## Polar metabolites in lung of sedentary adult male F344 rats

These samples are lungs from six-month-old male Fischer 344 rats kept as sedentary controls for an eight-week treadmill endurance training program. The controls spent 15 minutes a day, five days a week, on a treadmill that did not move. Ion-pair reversed-phase chromatography coupled to negative-ion mass spectrometry was used to profile anionic metabolites, including nucleotides, sugar phosphates, amino acids and organic acids.

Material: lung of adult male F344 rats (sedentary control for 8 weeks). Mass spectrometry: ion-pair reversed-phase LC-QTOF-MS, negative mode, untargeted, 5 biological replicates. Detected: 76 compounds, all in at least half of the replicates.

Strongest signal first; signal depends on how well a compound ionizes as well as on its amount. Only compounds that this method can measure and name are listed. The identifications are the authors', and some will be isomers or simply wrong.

rank,compound
1,Glutathione disulfide
2,ATP
3,AMP
4,UDP-N-acetylglucosamine
5,ADP
6,Taurine
7,NAD+
8,UDP-glucose
9,UTP
10,Hexose phosphate
11,UMP
12,UDP-glucuronic acid
13,GTP
14,Leucine or Isoleucine
15,UDP
16,Lactic acid
17,N-Acetylglucosamine 1-phosphate
18,Citric acid or Isocitric acid
19,GMP
20,Tyrosine
21,Leucine
22,GDP
23,NADP+
24,Glutamic acid
25,Tryptophan
26,FAD
27,Sedoheptulose 7-phosphate
28,Glutamine
29,Glycerol 3-phosphate
30,Hexose
31,Fructose 6-phosphate
32,Isoleucine
33,CMP
34,Valine
35,Methionine
36,Pentose phosphate
37,NADH
38,Phenylalanine
39,Aspartic acid
40,"Fructose 1,6-bisphosphate"
41,Phosphocreatine
42,Glucose
43,IMP
44,2-Phosphoglyceric acid or 3-Phosphoglyceric acid
45,Malic acid
46,Succinic acid
47,Glutathione
48,Threonine
49,Alanine
50,Pyruvic acid
51,Adenosine
52,Pantothenic acid
53,Xanthine
54,Inosine
55,Proline
56,Ribose 5-phosphate
57,Creatine
58,Gluconic acid
59,Asparagine
60,6-Phosphogluconic acid
61,Hypoxanthine
62,Histidine
63,Fumaric acid
64,Phosphoenolpyruvic acid
65,Phosphoserine
66,Citrulline
67,NADPH
68,Ornithine
69,Erythrose 4-phosphate
70,2-Oxoglutaric acid
71,Arginine
72,Acetyl-CoA
73,Dihydroxyacetone phosphate
74,Deoxyuridine
75,Homocysteic acid
76,Creatinine

Glutathione disulfide, ATP, AMP, ADP, NAD+ and UDP-sugars such as UDP-N-acetylglucosamine and UDP-glucose dominate the list, along with taurine. Oxidized glutathione is much higher than the reduced form, a pattern typical of oxidation after sampling. Signal strength also depends on ionization efficiency, and the lung holds blood, so the order does not directly reflect how much of each compound the tissue contains.